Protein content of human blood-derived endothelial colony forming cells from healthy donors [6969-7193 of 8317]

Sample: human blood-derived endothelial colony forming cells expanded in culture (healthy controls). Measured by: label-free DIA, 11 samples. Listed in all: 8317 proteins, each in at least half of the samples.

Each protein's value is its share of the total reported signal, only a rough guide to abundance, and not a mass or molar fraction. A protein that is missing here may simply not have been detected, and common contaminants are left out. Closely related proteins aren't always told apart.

gene	accession	description	share (ppm)
USF2	Q15853	Upstream stimulatory factor 2	4.8
FGFR1	P11362	Fibroblast growth factor receptor 1	4.8
SEMA6A	Q9H2E6	Semaphorin-6A	4.8
PRKCE	Q02156	Protein kinase C epsilon type	4.8
PAXIP1	Q6ZW49	PAX-interacting protein 1	4.8
CCNL2	Q96S94	Cyclin-L2	4.8
NEK1	Q96PY6	Serine/threonine-protein kinase Nek1	4.8
POTEKP	Q9BYX7	Putative beta-actin-like protein 3	4.8
AIFM2	Q9BRQ8	Ferroptosis suppressor protein 1	4.8
IFT74	Q96LB3	Intraflagellar transport protein 74 homolog	4.8
PIP4P2	Q8N4L2	Type 2 phosphatidylinositol 4,5-bisphosphate 4-phosphatase	4.8
PTS	Q03393	6-pyruvoyl tetrahydrobiopterin synthase	4.8
CLK2	P49760	Dual specificity protein kinase CLK2	4.8
MDFIC	Q9P1T7	MyoD family inhibitor domain-containing protein	4.8
POLR3H	Q9Y535	DNA-directed RNA polymerase III subunit RPC8	4.8
CLEC1A	Q8NC01	C-type lectin domain family 1 member A	4.7
CCNL1	Q9UK58	Cyclin-L1	4.7
PHF1	O43189	PHD finger protein 1	4.7
BCL2L12	Q9HB09	Bcl-2-like protein 12	4.7
CCNDBP1	O95273	Cyclin-D1-binding protein 1	4.7
TIMM17A	Q99595	Mitochondrial import inner membrane translocase subunit Tim17-A	4.7
CHIC2	Q9UKJ5	Cysteine-rich hydrophobic domain-containing protein 2	4.7
XPR1	Q9UBH6	Solute carrier family 53 member 1	4.7
SLC41A3	Q96GZ6	Solute carrier family 41 member 3	4.7
KCNN3	Q9UGI6	Small conductance calcium-activated potassium channel protein 3	4.7
IDNK	Q5T6J7	Probable gluconokinase	4.7
MTFR1	Q15390	Mitochondrial fission regulator 1	4.7
EVL	Q9UI08	Ena/VASP-like protein	4.7
NPR1	P16066	Atrial natriuretic peptide receptor 1	4.7
SIPA1L1	O43166	Signal-induced proliferation-associated 1-like protein 1	4.7
SDC3	O75056	Syndecan-3	4.7
MAP4K3	Q8IVH8	Mitogen-activated protein kinase kinase kinase kinase 3	4.7
ALG13	Q9NP73	UDP-N-acetylglucosamine transferase subunit ALG13	4.7
POU2F1	P14859	POU domain, class 2, transcription factor 1	4.7
HAUS7	Q99871	HAUS augmin-like complex subunit 7	4.7
RP9	Q8TA86	Retinitis pigmentosa 9 protein	4.7
SH3RF1	Q7Z6J0	E3 ubiquitin-protein ligase SH3RF1	4.7
ORC5	O43913	Origin recognition complex subunit 5	4.7
PBX2	P40425	Pre-B-cell leukemia transcription factor 2	4.7
MANEA	Q5SRI9	Glycoprotein endo-alpha-1,2-mannosidase	4.7
PTK7	Q13308	Inactive tyrosine-protein kinase 7	4.7
PMM1	Q92871	Phosphomannomutase 1	4.7
C18orf21	Q32NC0	UPF0711 protein C18orf21	4.7
PGM5	Q15124	Phosphoglucomutase-like protein 5	4.7
CLEC16A	Q2KHT3	Protein CLEC16A	4.7
TAF9B	Q9HBM6	Transcription initiation factor TFIID subunit 9B	4.7
MITD1	Q8WV92	MIT domain-containing protein 1	4.7
ZNF24	P17028	Zinc finger protein 24	4.7
SMCR8	Q8TEV9	Guanine nucleotide exchange protein SMCR8	4.7
ROGDI	Q9GZN7	Protein rogdi homolog	4.7
ATP13A3	Q9H7F0	Polyamine-transporting ATPase 13A3	4.6
PROS1	P07225	Vitamin K-dependent protein S	4.6
MEX3C	Q5U5Q3	RNA-binding E3 ubiquitin-protein ligase MEX3C	4.6
MSMO1	Q15800	Methylsterol monooxygenase 1	4.6
ATF2	P15336	Cyclic AMP-dependent transcription factor ATF-2	4.6
GLDC	P23378	Glycine dehydrogenase (decarboxylating), mitochondrial	4.6
POLI	Q9UNA4	DNA polymerase iota	4.6
EAF1	Q96JC9	ELL-associated factor 1	4.6
OXNAD1	Q96HP4	Oxidoreductase NAD-binding domain-containing protein 1	4.6
USF1/USF2	P22415	Upstream stimulatory factor 1	4.6
PPP1R37	O75864	Protein phosphatase 1 regulatory subunit 37	4.6
STK26	Q9P289	Serine/threonine-protein kinase 26	4.6
FAM169A	Q9Y6X4	Soluble lamin-associated protein of 75 kDa	4.6
TGS1	Q96RS0	Trimethylguanosine synthase	4.6
ATG101	Q9BSB4	Autophagy-related protein 101	4.6
PRDM10	Q9NQV6	PR domain zinc finger protein 10	4.6
ITGB1BP1	O14713	Integrin beta-1-binding protein 1	4.6
MSL3	Q8N5Y2	MSL complex subunit 3	4.6
WWP1	Q9H0M0	NEDD4-like E3 ubiquitin-protein ligase WWP1	4.6
RAD9A	Q99638	Cell cycle checkpoint control protein RAD9A	4.6
EBF3	Q9H4W6	Transcription factor COE3	4.6
NDC80	O14777	Kinetochore protein NDC80 homolog	4.6
TNFRSF1A	P19438	Tumor necrosis factor receptor superfamily member 1A	4.6
USP32	Q8NFA0	Ubiquitin carboxyl-terminal hydrolase 32	4.6
KCT2	Q8NC54	Keratinocyte-associated transmembrane protein 2	4.6
PIAS2	O75928	E3 SUMO-protein ligase PIAS2	4.5
DNAH8	Q96JB1	Dynein axonemal heavy chain 8	4.5
CPT1C	Q8TCG5	Palmitoyl thioesterase CPT1C	4.5
NOL12	Q9UGY1	Nucleolar protein 12	4.5
TMUB2	Q71RG4	Transmembrane and ubiquitin-like domain-containing protein 2	4.5
DIAPH3	Q9NSV4	Protein diaphanous homolog 3	4.5
TLK2	Q86UE8	Serine/threonine-protein kinase tousled-like 2	4.5
BTBD10	Q9BSF8	BTB/POZ domain-containing protein 10	4.5
GINS3	Q9BRX5	DNA replication complex GINS protein PSF3	4.5
FAM219B	Q5XKK7	Protein FAM219B	4.5
KDM8	Q8N371	Bifunctional peptidase and arginyl-hydroxylase JMJD5	4.5
SLC7A11	Q9UPY5	Cystine/glutamate transporter	4.5
TM7SF2	O76062	Delta(14)-sterol reductase TM7SF2	4.5
ZNF592	Q92610	Zinc finger protein 592	4.5
IFT56	A0AVF1	Intraflagellar transport protein 56	4.5
MTERF3	Q96E29	Transcription termination factor 3, mitochondrial	4.5
TP53	P04637	Cellular tumor antigen p53	4.5
MKNK1	Q9BUB5	MAP kinase-interacting serine/threonine-protein kinase 1	4.5
RILPL2	Q969X0	RILP-like protein 2	4.5
KLHDC3	Q9BQ90	Kelch domain-containing protein 3	4.5
SOX17	Q9H6I2	Transcription factor SOX-17	4.5
ELAC1	Q9H777	Zinc phosphodiesterase ELAC protein 1	4.5
SLC25A51	Q9H1U9	Mitochondrial nicotinamide adenine dinucleotide transporter SLC25A51	4.5
ACTN2	P35609	Alpha-actinin-2	4.5
SGK3	Q96BR1	Serine/threonine-protein kinase Sgk3	4.5
SELE	P16581	E-selectin	4.5
RNF34	Q969K3	E3 ubiquitin-protein ligase RNF34	4.5
DEF8	Q6ZN54	Differentially expressed in FDCP 8 homolog	4.5
PYGO2	Q9BRQ0	Pygopus homolog 2	4.5
RFTN2	Q52LD8	Raftlin-2	4.5
PCDHB13	Q9Y5F0	Protocadherin beta-13	4.5
YOD1	Q5VVQ6	Ubiquitin thioesterase OTU1	4.4
PLEKHA8	Q96JA3	Pleckstrin homology domain-containing family A member 8	4.4
TBC1D9	Q6ZT07	TBC1 domain family member 9	4.4
VRK3	Q8IV63	Serine/threonine-protein kinase VRK3	4.4
FKBP1B	P68106	Peptidyl-prolyl cis-trans isomerase FKBP1B	4.4
F2RL3	Q96RI0	Proteinase-activated receptor 4	4.4
ZNF787	Q6DD87	Zinc finger protein 787	4.4
LIN9	Q5TKA1	Protein lin-9 homolog	4.4
TNFRSF10A	O00220	Tumor necrosis factor receptor superfamily member 10A	4.4
METTL5	Q9NRN9	rRNA N(6)-adenosine-methyltransferase METTL5	4.4
CPEB2	Q7Z5Q1	Cytoplasmic polyadenylation element-binding protein 2	4.4
SARAF	Q96BY9	Store-operated calcium entry-associated regulatory factor	4.4
ABAT	P80404	4-aminobutyrate aminotransferase, mitochondrial	4.4
ATR	Q13535	Serine/threonine-protein kinase ATR	4.4
CFLAR	O15519	CASP8 and FADD-like apoptosis regulator	4.4
TRAK1	Q9UPV9	Trafficking kinesin-binding protein 1	4.4
LIMK1	P53667	LIM domain kinase 1	4.4
TLR4	O00206	Toll-like receptor 4	4.4
RAB11FIP1	Q6WKZ4	Rab11 family-interacting protein 1	4.4
HOXD8	P13378	Homeobox protein Hox-D8	4.4
HMCES	Q96FZ2	Abasic site processing protein HMCES	4.4
TRMT61B	Q9BVS5	tRNA (adenine(58)-N(1))-methyltransferase, mitochondrial	4.4
PARD3B	Q8TEW8	Partitioning defective 3 homolog B	4.4
PDE4DIP	Q5VU43	Myomegalin	4.4
CYB5R4	Q7L1T6	Cytochrome b5 reductase 4	4.4
ANKRD52	Q8NB46	Serine/threonine-protein phosphatase 6 regulatory ankyrin repeat subunit C	4.4
ADAMTS1	Q9UHI8	A disintegrin and metalloproteinase with thrombospondin motifs 1	4.4
RNF11	Q9Y3C5	RING finger protein 11	4.3
ATG2A	Q2TAZ0	Autophagy-related protein 2 homolog A	4.3
IL10RB	Q08334	Interleukin-10 receptor subunit beta	4.3
AFG1L	Q8WV93	AFG1-like ATPase	4.3
FBLN7	Q53RD9	Fibulin-7	4.3
TFPT	P0C1Z6	TCF3 fusion partner	4.3
NF1	P21359	Neurofibromin	4.3
SLC39A3	Q9BRY0	Zinc transporter ZIP3	4.3
UNC5B	Q8IZJ1	Netrin receptor UNC5B	4.3
CENATAC	Q86UT8	Centrosomal AT-AC splicing factor	4.3
C2orf69	Q8N8R5	Mitochondrial protein C2orf69	4.3
KMT2D	O14686	Histone-lysine N-methyltransferase 2D	4.3
ADAT3	Q96EY9	Probable inactive tRNA-specific adenosine deaminase-like protein 3	4.3
CDK5RAP1	Q96SZ6	Mitochondrial tRNA methylthiotransferase CDK5RAP1	4.3
ABHD17A	Q96GS6	Alpha/beta hydrolase domain-containing protein 17A	4.3
SAV1	Q9H4B6	Protein salvador homolog 1	4.3
FOXO3	O43524	Forkhead box protein O3	4.3
GPR108	Q9NPR9	Protein GPR108	4.3
KCTD1	Q719H9	BTB/POZ domain-containing protein KCTD1	4.3
NFATC4	Q14934	Nuclear factor of activated T-cells, cytoplasmic 4	4.3
LAMA2	P24043	Laminin subunit alpha-2	4.3
TTC3	P53804	E3 ubiquitin-protein ligase TTC3	4.3
ARID3A	Q99856	AT-rich interactive domain-containing protein 3A	4.3
PDK2	Q15119	[Pyruvate dehydrogenase (acetyl-transferring)] kinase isozyme 2, mitochondrial	4.3
PRIM1	P49642	DNA primase small subunit	4.3
RAB5IF	Q9BUV8	GEL complex subunit OPTI	4.3
BAZ2B	Q9UIF8	Bromodomain adjacent to zinc finger domain protein 2B	4.3
SCAI	Q8N9R8	Protein SCAI	4.3
GPBP1L1	Q9HC44	Vasculin-like protein 1	4.3
NFX1	Q12986	Transcriptional repressor NF-X1	4.3
CBARP	Q8N350	Voltage-dependent calcium channel beta subunit-associated regulatory protein	4.3
SRD5A3	Q9H8P0	Polyprenal reductase	4.3
GINS1	Q14691	DNA replication complex GINS protein PSF1	4.3
MED13	Q9UHV7	Mediator of RNA polymerase II transcription subunit 13	4.2
TPRA1	Q86W33	Transmembrane protein adipocyte-associated 1	4.2
FGFR1OP2	Q9NVK5	FGFR1 oncogene partner 2	4.2
DUSP14	O95147	Dual specificity protein phosphatase 14	4.2
SURF2	Q15527	Surfeit locus protein 2	4.2
HEATR6	Q6AI08	HEAT repeat-containing protein 6	4.2
DOCK8	Q8NF50	Dedicator of cytokinesis protein 8	4.2
NCOA4	Q13772	Nuclear receptor coactivator 4	4.2
SUPT20H	Q8NEM7	Transcription factor SPT20 homolog	4.2
MARCHF6	O60337	E3 ubiquitin-protein ligase MARCHF6	4.2
PIAS1	O75925	E3 SUMO-protein ligase PIAS1	4.2
TRIM37	O94972	E3 ubiquitin-protein ligase TRIM37	4.2
GGNBP2	Q9H3C7	Gametogenetin-binding protein 2	4.2
NANP	Q8TBE9	N-acylneuraminate-9-phosphatase	4.2
TNC	P24821	Tenascin	4.2
RDH10	Q8IZV5	Retinol dehydrogenase 10	4.2
JMJD4	Q9H9V9	2-oxoglutarate and iron-dependent oxygenase JMJD4	4.2
ATP8A1	Q9Y2Q0	Phospholipid-transporting ATPase IA	4.2
WDHD1	O75717	WD repeat and HMG-box DNA-binding protein 1	4.2
MON1A	Q86VX9	Vacuolar fusion protein MON1 homolog A	4.2
SENP2	Q9HC62	Sentrin-specific protease 2	4.2
TK1	P04183	Thymidine kinase, cytosolic	4.2
SIRT1	Q96EB6	NAD-dependent protein deacetylase sirtuin-1	4.2
RFX5	P48382	DNA-binding protein RFX5	4.2
DNAJB5	O75953	DnaJ homolog subfamily B member 5	4.2
NYNRIN	Q9P2P1	Protein NYNRIN	4.2
HDDC2	Q7Z4H3	5'-deoxynucleotidase HDDC2	4.2
GPRIN3	Q6ZVF9	G protein-regulated inducer of neurite outgrowth 3	4.2
TMEM163	Q8TC26	Transmembrane protein 163	4.2
PAN3	Q58A45	PAN2-PAN3 deadenylation complex subunit PAN3	4.2
SLC35A1	P78382	CMP-sialic acid transporter	4.2
HAUS6	Q7Z4H7	HAUS augmin-like complex subunit 6	4.2
PIGH	Q14442	Phosphatidylinositol N-acetylglucosaminyltransferase subunit H	4.2
NECTIN1	Q15223	Nectin-1	4.2
SETD2	Q9BYW2	Histone-lysine N-methyltransferase SETD2	4.2
TBC1D1	Q86TI0	TBC1 domain family member 1	4.1
AMBRA1	Q9C0C7	Activating molecule in BECN1-regulated autophagy protein 1	4.1
MIER2	Q8N344	Mesoderm induction early response protein 2	4.1
TCF7L1	Q9HCS4	Transcription factor 7-like 1	4.1
DHRS3	O75911	Short-chain dehydrogenase/reductase 3	4.1
EDNRB	P24530	Endothelin receptor type B	4.1
PRMT2	P55345	Protein arginine N-methyltransferase 2	4.1
CLCN6	P51797	H(+)/Cl(-) exchange transporter 6	4.1
CLASRP	Q8N2M8	CLK4-associating serine/arginine rich protein	4.1
TTC21B	Q7Z4L5	Tetratricopeptide repeat protein 21B	4.1
ACOX2	Q99424	Peroxisomal acyl-coenzyme A oxidase 2	4.1
COL4A5	P29400	Collagen alpha-5(IV) chain	4.1
TNRC6A	Q8NDV7	Trinucleotide repeat-containing gene 6A protein	4.1
RNF187	Q5TA31	E3 ubiquitin-protein ligase RNF187	4.1
PAPLN	O95428	Papilin	4.1
TANGO6	Q9C0B7	Transport and Golgi organization protein 6 homolog	4.1
PHF21A	Q96BD5	PHD finger protein 21A	4.1
CCDC102B	Q68D86	Coiled-coil domain-containing protein 102B	4.1
ZDHHC6	Q9H6R6	Palmitoyltransferase ZDHHC6	4.1
BMI1	P35226	Polycomb complex protein BMI-1	4.1
GULP1	Q9UBP9	PTB domain-containing engulfment adapter protein 1	4.1
PTAR1	Q7Z6K3	Protein prenyltransferase alpha subunit repeat-containing protein 1	4.1
POT1	Q9NUX5	Protection of telomeres protein 1	4.1
SCARF2	Q96GP6	Scavenger receptor class F member 2	4.1